**hcp-4 CENP-C-like protein HCP-4, Caenorhabditis elegans**

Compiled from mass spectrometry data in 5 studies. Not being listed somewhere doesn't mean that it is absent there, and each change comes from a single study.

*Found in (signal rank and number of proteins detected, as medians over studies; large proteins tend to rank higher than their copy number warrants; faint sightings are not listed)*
whole organism [#1700 of 3500 (2 studies, 710 to 2700)]
young adult [#3200 of 5400 (1 study)]

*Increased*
ufd-3 mutant vs wild type — whole Caenorhabditis elegans worms — 1.9-fold (n=3)
day 5 vs day 1 of adulthood, wild type — whole adult C. elegans worms — 2.6-fold (n=4)
day 15 vs day 1 of adulthood, wild type — whole adult C. elegans worms — 1.7-fold (n=4)
cisplatin (300 ug/ml, 6 h) vs untreated — 1-day-old adult Caenorhabditis elegans wild-type worms — 1.7-fold (n=4)